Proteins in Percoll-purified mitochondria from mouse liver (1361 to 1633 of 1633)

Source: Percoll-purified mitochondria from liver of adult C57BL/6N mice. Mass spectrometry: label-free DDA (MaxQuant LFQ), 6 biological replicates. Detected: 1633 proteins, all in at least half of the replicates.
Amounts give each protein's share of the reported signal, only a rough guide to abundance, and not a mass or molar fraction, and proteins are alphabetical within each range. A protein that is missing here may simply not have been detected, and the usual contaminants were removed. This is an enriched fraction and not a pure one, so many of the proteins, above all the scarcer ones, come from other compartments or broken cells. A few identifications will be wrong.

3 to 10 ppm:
  2310009B15Rik – RIKEN cDNA 2310009B15 gene [D3Z1T2]
  Abhd3 – Phospholipase ABHD3 [Q91ZH7] | known location: membrane
  Acot1 – Acyl-coenzyme A thioesterase 1 [O55137] | known location: cytoplasm and cytosol
  Adh5 – Alcohol dehydrogenase class-3 [P28474] | known location: cytoplasm
  Adpgk – ADP-dependent glucokinase [Q8VDL4] | known location: secreted
  Agps – Alkyldihydroxyacetonephosphate synthase, peroxisomal [Q8C0I1] | known location: peroxisome
  Aldh8a1 – 2-aminomuconic semialdehyde dehydrogenase [Q8BH00] | known location: cytoplasm
  Alg2 – Alpha-1,3/1,6-mannosyltransferase ALG2 [Q9DBE8] | known location: endoplasmic reticulum
  Alg9 – Alpha-1,2-mannosyltransferase ALG9 [Q8VDI9] | known location: endoplasmic reticulum
  Alkbh7 – Alpha-ketoglutarate-dependent dioxygenase alkB homolog 7, mitochondrial [Q9D6Z0] | known location: mitochondrion
  Amdhd1 – Probable imidazolonepropionase [Q9DBA8]
  Ankfy1 – Rabankyrin-5 [Q810B6] | known location: cytoplasm and endosome membrane
  Anp32b – Acidic leucine-rich nuclear phosphoprotein 32 family member B [Q9EST5] | known location: nucleus
  Anxa7 – Annexin A7 [Q07076]
  Apoc1 – Apolipoprotein C-I [P34928] | known location: secreted
  Apoc3 – Apolipoprotein C-III [P33622] | known location: secreted
  Arf1/Arf3/Arf2 – ADP-ribosylation factor 1 [P84078] | known location: Golgi and synapse
  Arl6ip1 – ADP-ribosylation factor-like protein 6-interacting protein 1 [Q9JKW0] | known location: endomembrane system and endoplasmic reticulum
  Arl6ip5 – PRA1 family protein 3 [Q8R5J9] | known location: endoplasmic reticulum and cell membrane
  Aspdh – Aspartate dehydrogenase domain-containing protein [Q9DCQ2]
  Atp1b3 – Sodium/potassium-transporting ATPase subunit beta-3 [P97370] | known location: apical cell membrane and basolateral cell membrane
  Atp6v1g1 – V-type proton ATPase subunit G 1 [Q9CR51] | known location: apical cell membrane
  Aup1 – Lipid droplet-regulating VLDL assembly factor AUP1 [P70295] | known location: endoplasmic reticulum and lipid droplet
  Bcap29 – B-cell receptor-associated protein 29 [Q61334] | known location: endoplasmic reticulum
  Bnip1 – Vesicle transport protein SEC20 [Q6QD59] | known location: endoplasmic reticulum and mitochondrion
  Bri3bp – BRI3-binding protein [Q8BXV2] | known location: mitochondrion
  Btd – Biotinidase [Q8CIF4] | known location: secreted and extracellular space
  C6 – Complement component C6 [E9Q6D8] | known location: secreted and target cell membrane
  C8a – Complement component C8 alpha chain [Q8K182] | known location: secreted and target cell membrane
  C8g – Complement component C8 gamma chain [Q8VCG4] | known location: secreted and target cell membrane
  Card19 – Caspase recruitment domain-containing protein 19 [Q9D1I2] | known location: endoplasmic reticulum and mitochondrion
  Ccs – Copper chaperone for superoxide dismutase [Q9WU84] | known location: cytoplasm
  Cct3 – T-complex protein 1 subunit gamma [P80318] | known location: cytoplasm
  Cct4 – T-complex protein 1 subunit delta [P80315] | known location: cytoplasm and melanosome
  Cct6a – T-complex protein 1 subunit zeta [P80317] | known location: cytoplasm
  Cct7 – T-complex protein 1 subunit eta [P80313] | known location: cytoplasm
  Ccz1 – Vacuolar fusion protein CCZ1 homolog [Q8C1Y8] | known location: lysosome
  Cdipt – CDP-diacylglycerol--inositol 3-phosphatidyltransferase [Q8VDP6] | known location: endoplasmic reticulum and cell membrane
  Chchd4 – Mitochondrial intermembrane space import and assembly protein 40 [Q8VEA4] | known location: mitochondrion
  Chchd5 – Coiled-coil-helix-coiled-coil-helix domain-containing protein 5 [Q9CQP3] | known location: mitochondrion
  Chid1 – Chitinase domain-containing protein 1 [Q922Q9] | known location: secreted and lysosome
  Chp1 – Calcineurin B homologous protein 1 [P61022] | known location: nucleus and cytoplasm
  Ckap4 – Cytoskeleton-associated protein 4 [Q8BMK4] | known location: endoplasmic reticulum and cell membrane
  Coq10a – Coenzyme Q-binding protein COQ10 homolog B, mitochondrial [A0A1W2P7G5]
  Creld1 – Protein disulfide isomerase Creld1 [Q91XD7] | known location: membrane
  Creld2 – Protein disulfide isomerase Creld2 [Q9CYA0] | known location: endoplasmic reticulum
  Ctbs – Di-N-acetylchitobiase [Q8R242] | known location: lysosome
  Ctnnb1 – Catenin beta-1 [Q02248] | known location: cytoplasm and nucleus
  Ctnnd1 – Catenin delta-1 [P30999] | known location: cell junction and adherens junction
  Cyp2a4 – Cytochrome P450 2A4 [P15392] | known location: endoplasmic reticulum and microsome membrane
  Cyp2b10 – Cytochrome P450 2B10 [P12791] | known location: endoplasmic reticulum and microsome membrane
  Cyp3a16 – Cytochrome P450 3A16 [Q64481] | known location: endoplasmic reticulum and microsome membrane
  Cyp3a25 – Cytochrome P450 3A25 [O09158] | known location: endoplasmic reticulum and microsome membrane
  Cyp4f13 – Cytochrome P450 CYP4F13 [Q99N19]
  Cyp7a1 – Cytochrome P450 7A1 [Q64505] | known location: endoplasmic reticulum and microsome membrane
  Derl2 – Derlin-2 [Q8BNI4] | known location: endoplasmic reticulum
  Dhrs7 – Dehydrogenase/reductase SDR family member 7 [Q9CXR1] | known location: endoplasmic reticulum
  Dhrs7l – Dehydrogenase/reductase 7 like 1 [A0A140LIS8]
  Dhx30 – ATP-dependent RNA helicase DHX30 [Q99PU8] | known location: cytoplasm and mitochondrion
  Dnajc28 – DnaJ homolog subfamily C member 28 [Q8VCE1]
  Dnm2 – Dynamin-2 [Q3T9X3]
  Dpm1 – Dolichol-phosphate mannosyltransferase subunit 1 [O70152] | known location: endoplasmic reticulum
  Eef1d – Elongation factor 1-delta [P57776] | known location: nucleus
  Ei24 – Etoposide-induced protein 2.4 [Q61070] | known location: nucleus and cytoplasm
  Elmod2 – ELMO domain-containing protein 2 [Q8BGF6]
  Elovl5 – Very long chain fatty acid elongase 5 [Q8BHI7] | known location: endoplasmic reticulum and cell projection
  Emd – Emerin [O08579] | known location: nucleus
  Eral1 – GTPase Era, mitochondrial [Q9CZU4] | known location: mitochondrion
  Ermp1 – Endoplasmic reticulum metallopeptidase 1 [Q3UVK0] | known location: endoplasmic reticulum
  Ero1a – ERO1-like protein alpha [Q8R180] | known location: endoplasmic reticulum and Golgi
  Ero1b – ERO1-like protein beta [Q8R2E9] | known location: endoplasmic reticulum
  Exog – Nuclease EXOG, mitochondrial [Q8C163] | known location: mitochondrion
  F2 – Prothrombin [P19221]
  Fastkd5 – FAST kinase domain-containing protein 5, mitochondrial [Q7TMV3] | known location: mitochondrion
  Flot2 – Flotillin-2 [Q60634] | known location: cell membrane and membrane
  Fmc1 – Protein FMC1 homolog [Q9CR13] | known location: mitochondrion
  Fmo2 – Dimethylaniline monooxygenase [N-oxide-forming] 2 [Q8K2I3] | known location: microsome membrane and endoplasmic reticulum
  Galc – Galactocerebrosidase [P54818] | known location: lysosome
  Gla – Alpha-galactosidase A [P51569] | known location: lysosome
  Glg1 – Golgi apparatus protein 1 [Q61543] | known location: cell membrane and Golgi
  Glrx2 – Glutaredoxin-2, mitochondrial [Q923X4] | known location: mitochondrion and nucleus
  Gnai3 – Guanine nucleotide-binding protein G(i) subunit alpha-3 [Q9DC51] | known location: cytoplasm and cell membrane
  Gnpat – Dihydroxyacetone phosphate acyltransferase [P98192] | known location: peroxisome
  H2-Q10 – H-2 class I histocompatibility antigen, Q10 alpha chain [P01898] | known location: membrane
  Hal – Histidine ammonia-lyase [P35492]
  Hamp/Hamp2 – Hepcidin [Q9EQ21] | known location: secreted
  Hao2 – 2-Hydroxyacid oxidase 2 [Q9NYQ2] | known location: peroxisome
  Hdlbp – Vigilin [Q8VDJ3] | known location: cytoplasm and nucleus
  Hint1 – Adenosine 5'-monophosphoramidase HINT1 [P70349] | known location: cytoplasm and nucleus
  Hm13 – Signal peptide peptidase [Q9D8V0] | known location: endoplasmic reticulum and membrane
  Hpx – Hemopexin [Q91X72] | known location: secreted
  Hrg – Histidine-rich glycoprotein [Q9ESB3] | known location: secreted
  Hspa13 – Heat shock 70 kDa protein 13 [Q8BM72] | known location: microsome and endoplasmic reticulum
  Ier3ip1 – Immediate early response 3-interacting protein 1 [Q9CR20] | known location: endoplasmic reticulum
  Igfbp7 – Insulin-like growth factor-binding protein 7 [Q61581] | known location: secreted
  Iigp1 – Interferon-inducible GTPase 1 [Q9QZ85] | known location: cytoplasm and nucleus
  Immp2l – Mitochondrial inner membrane protease subunit 2 [Q8BPT6] | known location: mitochondrion
  Inhca – Inhibitor of carbonic anhydrase [Q9DBD0] | known location: secreted
  Inmt – Indolethylamine N-methyltransferase [P40936] | known location: cytoplasm
  Isg15 – Ubiquitin-like protein ISG15 [Q64339] | known location: cytoplasm and secreted
  Itih2 – Inter-alpha-trypsin inhibitor heavy chain H2 [Q61703] | known location: secreted
  Itih4 – Inter alpha-trypsin inhibitor, heavy chain 4 [A6X935] | known location: secreted
  Kgd4 – Alpha-ketoglutarate dehydrogenase component 4 [Q9CQX8] | known location: mitochondrion
  Lclat1 – Lysocardiolipin acyltransferase 1 [Q3UN02] | known location: endoplasmic reticulum
  Lmf2 – Lipase maturation factor 2 [Q8C3X8] | known location: endoplasmic reticulum
  Lnpk – Endoplasmic reticulum junction formation protein lunapark [Q7TQ95] | known location: endoplasmic reticulum
  Lpgat1 – Acyl-CoA:lysophosphatidylglycerol acyltransferase 1 [Q91YX5] | known location: endoplasmic reticulum
  Lss – Lanosterol synthase [Q8BLN5] | known location: endoplasmic reticulum
  Lypla2 – Acyl-protein thioesterase 2 [Q9WTL7] | known location: cytoplasm
  Manbal – Protein MANBAL [Q9D8X0] | known location: membrane
  Mboat7 – Membrane-bound acylglycerophosphatidylinositol O-acyltransferase MBOAT7 [Q8CHK3] | known location: endoplasmic reticulum
  Metap1d – Methionine aminopeptidase 1D, mitochondrial [Q9CPW9] | known location: mitochondrion
  Mettl17 – Ribosome assembly protein METTL17, mitochondrial [Q3U2U7] | known location: mitochondrion
  Mettl26 – Methyltransferase-like 26 [Q9DCS2]
  Mfsd1 – Lysosomal dipeptide transporter MFSD1 [Q9DC37] | known location: lysosome
  Micu2 – Calcium uptake protein 2, mitochondrial [Q8CD10] | known location: mitochondrion
  Mmgt1 – ER membrane protein complex subunit 5 [Q8K273] | known location: endoplasmic reticulum and Golgi
  Mpdu1 – Mannose-P-dolichol utilization defect 1 protein [Q9R0Q9] | known location: membrane
  Mrm2 – rRNA methyltransferase 2, mitochondrial [Q9CPY0] | known location: mitochondrion
  Mrpl35 – Large ribosomal subunit protein bL35m [Q9CQL6] | known location: mitochondrion
  Mrpl51 – Large ribosomal subunit protein mL51 [Q9CPY1] | known location: mitochondrion
  Mrpl52 – Large ribosomal subunit protein mL52 [Q9D0Y8] | known location: mitochondrion
  Mtfr1 – Mitochondrial fission regulator 1 [Q99MB2] | known location: mitochondrion
  Mtnd1 – NADH-ubiquinone oxidoreductase chain 1 [P03888] | known location: mitochondrion
  Mto1 – 5-taurinomethyluridine-[tRNA] synthase subunit MTO1, mitochondrial [Q923Z3] | known location: mitochondrion
  Mtrf1l – Peptide chain release factor 1-like, mitochondrial [Q8BJU9] | known location: mitochondrion
  Mtrfr – Mitochondrial translation release factor in rescue [Q80VP5] | known location: mitochondrion
  Mup14 – Major urinary protein 14 [B8JI96]
  Napa – Alpha-soluble NSF attachment protein [Q9DB05] | known location: cell membrane
  Ncbp2as2 – Ncbp2 antisense 2 (head to head) [A0A0J9YTR2]
  Ncstn – Nicastrin [P57716] | known location: membrane and cytoplasmic vesicle membrane
  Neu1 – Sialidase-1 [O35657] | known location: lysosome and cell membrane
  Nfxl1 – Nuclear transcription factor, X-box binding-like 1 [E9Q8I7]
  Nhlrc3 – NHL repeat-containing protein 3 [Q8CCH2]
  Nme6 – Nucleoside diphosphate kinase 6 [O88425]
  Nsun4 – 5-cytosine rRNA methyltransferase NSUN4 [Q9CZ57] | known location: mitochondrion
  Orm1/Orm2 – Alpha-1-acid glycoprotein 1 [Q60590] | known location: secreted
  Ormdl2 – ORM1-like protein 2 [Q9CQZ0] | known location: endoplasmic reticulum
  Os9 – Protein OS-9 [Q8K2C7] | known location: endoplasmic reticulum
  Pabpc1 – Polyadenylate-binding protein 1 [P29341] | known location: cytoplasm and stress granule
  Pbld2 – Phenazine biosynthesis-like domain-containing protein 2 [Q9CXN7]
  Pcbd1 – Pterin-4-alpha-carbinolamine dehydratase [P61458] | known location: cytoplasm and nucleus
  Pcbp1 – Poly(rC)-binding protein 1 [P60335] | known location: nucleus and cytoplasm
  Pck1 – Phosphoenolpyruvate carboxykinase, cytosolic [GTP] [Q9Z2V4] | known location: cytoplasm and cytosol
  Pde12 – 2',5'-phosphodiesterase 12 [Q3TIU4] | known location: mitochondrion
  Pemt – Phosphatidylethanolamine N-methyltransferase [Q61907] | known location: endoplasmic reticulum and mitochondrion
  Pex2 – Peroxisome biogenesis factor 2 [P55098] | known location: peroxisome
  Pgap1 – GPI inositol-deacylase [Q3UUQ7] | known location: endoplasmic reticulum
  Pgm1 – Phosphoglucomutase-1 [Q9D0F9] | known location: cytoplasm
  Pigr – Polymeric immunoglobulin receptor [O70570] | known location: cell membrane and secreted
  Pigs – GPI-anchor transamidase component PIGS [Q6PD26] | known location: endoplasmic reticulum
  Pklr – Pyruvate kinase PKLR [P53657]
  Pla2g12b – Group XIIB secretory phospholipase A2-like protein [Q99P27] | known location: secreted
  Pmvk – Phosphomevalonate kinase [Q9D1G2] | known location: cytoplasm and cytosol
  Pptc7 – Protein phosphatase PTC7 homolog [Q6NVE9] | known location: mitochondrion
  Prepl – Prolyl endopeptidase-like [Q8C167] | known location: cytoplasm and cytosol
  Prkar2a – cAMP-dependent protein kinase type II-alpha regulatory subunit [P12367] | known location: cytoplasm and cell membrane
  Prxl2b – Prostamide/prostaglandin F synthase [Q9DB60] | known location: cytoplasm and cytosol
  Ptgs1 – Prostaglandin G/H synthase 1 [P22437] | known location: microsome membrane and endoplasmic reticulum
  Ptms – Parathymosin [Q9D0J8]
  Ptprz1 – Receptor-type tyrosine-protein phosphatase zeta [B9EKR1] | known location: cell membrane and secreted
  Pttg1ip – Pituitary tumor-transforming gene 1 protein-interacting protein [Q8R143] | known location: cell membrane and cytoplasm
  Pygl – Glycogen phosphorylase, liver form [Q9ET01] | known location: cytoplasm and cytosol
  Rcc1l – RCC1-like G exchanging factor-like protein [Q9CYF5] | known location: mitochondrion
  Rps13 – Small ribosomal subunit protein uS15 [P62301] | known location: cytoplasm and nucleus
  Rps14 – Small ribosomal subunit protein uS11 [P62264] | known location: cytoplasm and nucleus
  Rps15a – Small ribosomal subunit protein uS8 [P62245] | known location: cytoplasm and nucleus
  Rps2 – Small ribosomal subunit protein uS5 [P25444] | known location: cytoplasm and nucleus
  Rps20 – Small ribosomal subunit protein uS10 [P60867] | known location: cytoplasm
  Rps23 – Small ribosomal subunit protein uS12 [P62267] | known location: cytoplasm and cytosol
  Rps25 – Small ribosomal subunit protein eS25 [P62852] | known location: cytoplasm
  Rps26 – Small ribosomal subunit protein eS26 [P62855] | known location: cytoplasm and cytosol
  Rps3a – Small ribosomal subunit protein eS1 [P97351] | known location: cytoplasm and nucleus
  Rps4x – Small ribosomal subunit protein eS4 [P62702] | known location: cytoplasm and nucleus
  Rps6 – Small ribosomal subunit protein eS6 [P62754] | known location: cytoplasm and nucleus
  Rps7 – Small ribosomal subunit protein eS7 [P62082] | known location: cytoplasm and cytoskeleton
  Rps8 – Small ribosomal subunit protein eS8 [P62242] | known location: cytoplasm and membrane
  Rpusd3 – Mitochondrial mRNA pseudouridine synthase Rpusd3 [Q14AI6] | known location: mitochondrion
  Rtcb – RNA-splicing ligase RtcB homolog [Q99LF4] | known location: nucleus and cytoplasm
  Saraf – Store-operated calcium entry-associated regulatory factor [Q8R3Q0] | known location: endoplasmic reticulum
  Sdhaf1 – Succinate dehydrogenase assembly factor 1, mitochondrial [Q3U276] | known location: mitochondrion
  Sdhaf4 – Succinate dehydrogenase assembly factor 4, mitochondrial [Q8BTE0] | known location: mitochondrion
  Sds – L-serine dehydratase/L-threonine deaminase [Q8VBT2] | known location: cytoplasm
  Sec14l4 – SEC14-like protein 4 [Q8R0F9]
  Septin9 – Septin-9 [Q80UG5] | known location: cytoplasm and cytoskeleton
  Serpinf2 – Alpha-2-antiplasmin [Q61247] | known location: secreted
  Serpinh1 – Serpin H1 [P19324] | known location: endoplasmic reticulum
  Sgsh – Heparan N-sulfatase [Q9EQ08]
  Slc22a1 – Solute carrier family 22 member 1 [O08966] | known location: basolateral cell membrane and apical cell membrane
  Slc22a26 – Solute carrier family 22 (organic cation transporter), member 26 [E9Q6M5]
  Slc25a17 – Peroxisomal membrane protein PMP34 [O70579] | known location: cytoplasm and peroxisome
  Slc25a19 – Mitochondrial thiamine pyrophosphate carrier [Q9DAM5] | known location: mitochondrion
  Slc25a24 – Mitochondrial adenyl nucleotide antiporter SLC25A24 [Q8BMD8] | known location: mitochondrion
  Slc26a1 – Sulfate anion transporter 1 [P58735] | known location: cell membrane and basolateral cell membrane
  Slc33a1 – Acetyl-coenzyme A transporter 1 [Q99J27] | known location: endoplasmic reticulum
  Slc35d1 – Nucleotide sugar transporter SLC35D1 [A2AKQ0] | known location: endoplasmic reticulum
  Slmap – Sarcolemmal membrane-associated protein [Q3URD3] | known location: cell membrane and sarcolemma
  Smim20 – Small integral membrane protein 20 [D3Z7Q2] | known location: mitochondrion and secreted
  Smim26 – Gene model 561, (NCBI) [Q3V460]
  Smim8 – Small integral membrane protein 8 [Q9CQQ0] | known location: membrane
  Smpd1 – Sphingomyelin phosphodiesterase [Q04519] | known location: lysosome and lipid droplet
  Snap29 – Synaptosomal-associated protein 29 [Q9ERB0] | known location: cytoplasm and Golgi
  Sqle – Squalene monooxygenase [P52019] | known location: microsome membrane and endoplasmic reticulum
  Ssr3 – Translocon-associated protein subunit gamma [Q9DCF9] | known location: endoplasmic reticulum
  Stx17 – Syntaxin-17 [Q9D0I4] | known location: endoplasmic reticulum and smooth endoplasmic reticulum membrane
  Stx5 – Syntaxin-5 [Q8K1E0] | known location: endoplasmic reticulum and Golgi
  TCAIM – T-cell activation inhibitor, mitochondrial [Q66JZ4] | known location: mitochondrion
  Tcp1 – T-complex protein 1 subunit alpha [P11983] | known location: cytoplasm and cytosol
  Tdrkh – Tudor and KH domain-containing protein [Q80VL1] | known location: cytoplasm and mitochondrion
  Tfb1m – Dimethyladenosine transferase 1, mitochondrial [Q8JZM0] | known location: mitochondrion
  Tk2 – Thymidine kinase 2, mitochondrial [Q9R088] | known location: mitochondrion
  Tm9sf3 – Transmembrane 9 superfamily member 3 [Q9ET30] | known location: membrane
  Tm9sf4 – Transmembrane 9 superfamily member 4 [Q8BH24] | known location: membrane and Golgi
  Tmem223 – Transmembrane protein 223 [Q9CQE2] | known location: mitochondrion
  Tmem30a – Cell cycle control protein 50A [Q8VEK0] | known location: membrane and cell membrane
  Tmem33 – Transmembrane protein 33 [Q9CR67] | known location: endoplasmic reticulum and melanosome
  Tmem38b – Trimeric intracellular cation channel type B [Q9DAV9] | known location: endoplasmic reticulum
  Tmem97 – Sigma intracellular receptor 2 [Q8VD00] | known location: rough endoplasmic reticulum membrane and nucleus
  Tmpo – Lamina-associated polypeptide 2, isoforms beta/delta/epsilon/gamma [Q61029] | known location: nucleus and chromosome
  Tmx3 – Protein disulfide-isomerase TMX3 [Q8BXZ1] | known location: endoplasmic reticulum
  Triap1 – TP53-regulated inhibitor of apoptosis 1 [Q9D8Z2] | known location: mitochondrion
  Ttpa – Alpha-tocopherol transfer protein [Q8BWP5] | known location: cytoplasm
  Txndc15 – Thioredoxin domain-containing protein 15 [Q6P6J9] | known location: cell projection and cilium membrane
  Ugt2b35 – UDP-glucuronosyltransferase [Q8BJL9]
  Usp30 – Ubiquitin carboxyl-terminal hydrolase 30 [Q3UN04] | known location: mitochondrion
  Vamp7 – Vesicle-associated membrane protein 7 [P70280] | known location: cytoplasmic vesicle and secretory vesicle membrane
  Vnn1 – Pantetheinase [Q9Z0K8] | known location: cell membrane

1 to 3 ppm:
  Alg5 – Dolichyl-phosphate beta-glucosyltransferase [Q9DB25] | known location: endoplasmic reticulum
  Cds2 – Phosphatidate cytidylyltransferase 2 [Q99L43] | known location: endoplasmic reticulum
  Cobll1 – Cordon-bleu protein-like 1 [Q3UMF0]
  Colgalt1 – Procollagen galactosyltransferase 1 [Q8K297] | known location: endoplasmic reticulum
  Coq10b – Coenzyme Q-binding protein COQ10 homolog B, mitochondrial [Q3THF9] | known location: mitochondrion
  Ctso – Cathepsin O [Q8BM88] | known location: lysosome
  Ddx28 – Probable ATP-dependent RNA helicase DDX28 [Q9CWT6] | known location: nucleus and mitochondrion
  Dnajc22 – DnaJ homolog subfamily C member 22 [Q8CHS2] | known location: membrane
  Ergic3 – Endoplasmic reticulum-Golgi intermediate compartment protein 3 [Q9CQE7] | known location: endoplasmic reticulum and Golgi
  Farsb – Phenylalanine--tRNA ligase beta subunit [Q9WUA2] | known location: cytoplasm
  Glo1 – Lactoylglutathione lyase [Q9CPU0]
  Gosr1 – Golgi SNAP receptor complex member 1 [O88630] | known location: Golgi
  Gstt2 – Glutathione S-transferase theta-2 [Q61133] | known location: cytoplasm and cytosol
  Gtpbp8 – GTP-binding protein 8 [Q9CY28]
  Hnrnpk – Heterogeneous nuclear ribonucleoprotein K [P61979] | known location: cytoplasm and nucleus
  Ifi27l2b – Interferon alpha-inducible protein 27-like protein 2B [Q8VC49] | known location: mitochondrion
  Ilvbl – 2-hydroxyacyl-CoA lyase 2 [Q8BU33] | known location: endoplasmic reticulum
  Khk – Ketohexokinase [P97328]
  Lamtor2 – Ragulator complex protein LAMTOR2 [Q9JHS3] | known location: late endosome membrane and lysosome
  Lsr – Lipolysis-stimulated lipoprotein receptor [Q99KG5] | known location: cell membrane and cell junction
  Lyrm9 – LYR motif-containing protein 9 [Q3UN90]
  Malsu1 – Mitochondrial assembly of ribosomal large subunit protein 1 [Q9CWV0] | known location: mitochondrion
  Mcl1 – Induced myeloid leukemia cell differentiation protein Mcl-1 homolog [P97287] | known location: membrane and cytoplasm
  Mtfmt – Methionyl-tRNA formyltransferase, mitochondrial [Q9D799] | known location: mitochondrion
  Pnkd – Probable thioesterase PNKD [Q69ZP3] | known location: cell membrane and mitochondrion
  Ppa1 – Inorganic pyrophosphatase [Q9D819] | known location: cytoplasm
  Ptdss1 – Phosphatidylserine synthase 1 [Q99LH2] | known location: endoplasmic reticulum
  Rala – Ras-related protein Ral-A [P63321] | known location: cell membrane and cleavage furrow
  Rbfa – Putative ribosome-binding factor A, mitochondrial [Q6P3B9] | known location: mitochondrion
  Rdh16f1 – RDH16 family member 1 [E9Q9P8]
  Rps28 – Small ribosomal subunit protein eS28 [P62858] | known location: cytoplasm and cytosol
  Sil1 – Nucleotide exchange factor SIL1 [Q9EPK6] | known location: endoplasmic reticulum
  Slc6a12 – Sodium- and chloride-dependent betaine transporter [P31651] | known location: basolateral cell membrane and cell membrane
  Smdt1 – Essential MCU regulator, mitochondrial [Q9DB10] | known location: mitochondrion
  Speg – Striated muscle-specific serine/threonine-protein kinase [Q62407] | known location: nucleus
  Steap4 – Metalloreductase STEAP4 [Q923B6] | known location: cell membrane and Golgi
  Stx8 – Syntaxin-8 [O88983] | known location: membrane
  Tapt1 – Transmembrane anterior posterior transformation protein 1 [Q4VBD2] | known location: cytoplasm and cytoskeleton
  Tgoln1/Tgoln2 – Trans-Golgi network integral membrane protein 1 [Q62313] | known location: cell membrane and Golgi
  Tm9sf1 – Transmembrane 9 superfamily member 1 [Q9DBU0] | known location: lysosome and cytoplasmic vesicle
  Tmem126b – Complex I assembly factor TMEM126B, mitochondrial [Q9D1R1] | known location: mitochondrion
  Tmem143 – Transmembrane protein 143 [Q8VD26] | known location: membrane
  Tmem175 – Endosomal/lysosomal proton channel TMEM175 [Q9CXY1] | known location: endosome membrane and lysosome
  Tmem41b – Transmembrane protein 41B [Q8K1A5] | known location: endoplasmic reticulum and endomembrane system

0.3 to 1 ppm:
  Agmo – Alkylglycerol monooxygenase [Q8BS35] | known location: endoplasmic reticulum
  St6gal1 – Beta-galactoside alpha-2,6-sialyltransferase 1 [Q64685] | known location: Golgi and secreted